== ZCCHC11, Uncharacterized protein, Gallus gallus ==

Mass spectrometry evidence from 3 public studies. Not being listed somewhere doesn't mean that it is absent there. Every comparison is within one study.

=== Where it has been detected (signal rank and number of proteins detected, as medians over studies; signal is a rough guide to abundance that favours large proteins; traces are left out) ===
• midbrain [rank 1100 of 5800 (1 study)]
• bursa of Fabricius (Gallus gallus with Reticuloendotheliosis virus) [rank 1700 of 5600 (1 study)]
• DT40 cells [rank 3800 of 6100 (1 study)]